Title: Calcium binding protein 39-like (Cab39l), Rattus norvegicus

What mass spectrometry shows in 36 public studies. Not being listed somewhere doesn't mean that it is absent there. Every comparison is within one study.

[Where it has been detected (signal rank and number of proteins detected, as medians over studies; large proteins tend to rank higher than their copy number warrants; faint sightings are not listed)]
* PC12 cells | no. 320 of 3900 (1 study)
* spermatids | no. 710 of 4200 (1 study)
* trigeminal ganglion | no. 940 of 4800 (1 study)
* spermatocytes | no. 960 of 4300 (1 study)
* NR8383 cells | no. 1500 of 6000 (1 study)
* cochlea | no. 930 of 2000 (1 study)
* RCS cells | no. 1600 of 3400 (1 study)
* brain | no. 2200 of 5700 (2 studies, 1400 to 3000)
* neurointermediate lobe of pituitary | no. 2500 of 7400 (2 studies, 2400 to 2700)
* cerebellum molecular layer | no. 2200 of 5100 (1 study)
* cerebellar white matter | no. 2200 of 4900 (1 study)
* liver | no. 1900 of 3500 (3 studies, 1100 to 4400)
* frontal cortex | no. 2500 of 5800 (2 studies, 2300 to 2800)
* heart | no. 2500 of 5500 (4 studies, 1600 to 3000)
* hippocampus | no. 3200 of 8000 (3 studies, 2100 to 3400)
* Sertoli cells | no. 2500 of 4400 (1 study)
* kidney | no. 3400 of 7600 (2 studies, 3200 to 3700)
* heart left ventricle | no. 2500 of 3900 (1 study)
* left ventricle | no. 2900 of 5400 (1 study)
* cerebral cortex | no. 2500 of 3900 (1 study)
* testis | no. 2700 of 4400 (2 studies, 2000 to 3300)
* cultured neuronal cells | no. 3300 of 6300 (1 study)
* right ventricle | no. 3100 of 5300 (1 study)
* spinal cord | no. 3600 of 6700 (2 studies, 3000 to 4300)
* primitive heart tube | no. 3800 of 7100 (1 study)
* heart primordium | no. 3900 of 7200 (1 study)
* right atrium | no. 3600 of 5700 (1 study)
* left atrium | no. 3700 of 5600 (1 study)
* kidney tubules | no. 3900 of 5900 (1 study)

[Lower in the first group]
* angiotumoroid (tumor cells plus microvascular fragments) vs tumor cell spheroid [angiotumoroids of primary rat breast tumor cells co-cultured with adipose-derived microvascular fragments in low-attachment culture vs spheroids of primary rat breast tumor cells grown in low-attachment culture]: quantified only in Tumor spheroid (n=4)
* doxorubicin vs saline [hearts of young Sprague-Dawley rats, males and females pooled]: 1.8-fold (n=6)
* 7-day myotubes vs undifferentiated myoblasts [membrane-enriched fraction of rat L6 myoblast cell line differentiated into myotubes]: 1.6-fold (n=3)
* Tbx18 transduction vs GFP transduction [neonatal rat ventricular myocytes in culture]: 1.3-fold (n=5)

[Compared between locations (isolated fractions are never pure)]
* cytoplasm vs total lysate [Rattus norvegicus INS-1E cells]: 2.9-fold higher (n=3)